## Leucine-rich repeat-containing protein 4B (Lrrc4b), Rattus norvegicus

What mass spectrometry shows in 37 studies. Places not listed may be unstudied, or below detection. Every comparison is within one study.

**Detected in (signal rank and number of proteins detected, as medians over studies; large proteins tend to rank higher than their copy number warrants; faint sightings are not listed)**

* cerebrospinal fluid | #250 of 730 (2 studies, 200 to 300)
* cortical neurons | #1300 of 4700 (1 study)
* hippocampus | #1900 of 5200 (6 studies, 1200 to 2500)
* spinal cord | #2200 of 5500 (4 studies, 1500 to 3700)
* left atrium | #2200 of 5600 (1 study)
* lateral septum | #1800 of 3800 (1 study)
* frontal cortex | #2400 of 5800 (2 studies, 2100 to 2800)
* right atrium | #2400 of 5700 (1 study)
* left ventricle | #2400 of 5400 (1 study)
* primitive heart tube | #2900 of 7100 (1 study)
* right ventricle | #2600 of 5300 (1 study)
* medial amygdala | #2500 of 4500 (1 study)
* brain | #2200 of 3300 (5 studies, 1400 to 3400)
* heart | #2600 of 4200 (3 studies, 1200 to 2600)
* cardiomyocytes | #3000 of 5500 (1 study)
* medial prefrontal cortex | #2800 of 4500 (1 study)
* INS-1E cells | #4400 of 10000 (1 study)
* trigeminal ganglion | #3100 of 4800 (1 study)
* neurointermediate lobe of pituitary | #3900 of 7400 (2 studies, 3000 to 4800)
* atrial cardiomyocytes | #3100 of 4400 (1 study)

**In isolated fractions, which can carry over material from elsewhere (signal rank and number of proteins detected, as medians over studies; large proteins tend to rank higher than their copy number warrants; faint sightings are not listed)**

* cortical neurons, cell surface | #83 of 830 (1 study)
* frontal cortex, synaptosomes | #1600 of 6700 (1 study)

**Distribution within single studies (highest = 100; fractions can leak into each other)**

* fractions of INS-1E cells: nucleus 100, membranes 71, whole 50, cytoplasm 8

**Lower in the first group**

* bronchopulmonary dysplasia model with vehicle vs sham [lungs of neonatal rats]: quantified only in Sham (n=6)
* Tbx18 transduction vs GFP transduction [neonatal rat ventricular myocytes in culture]: 1.5x (n=5)

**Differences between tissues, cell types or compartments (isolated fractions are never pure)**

* synaptic vesicle fraction vs synaptosome fraction [Rattus norvegicus brain]: 3.2x lower (n=3)
* cytoplasm vs total lysate [Rattus norvegicus INS-1E cells]: 7.9x lower (n=3)
* nucleus vs total lysate [Rattus norvegicus INS-1E cells]: 1.9x higher (n=3)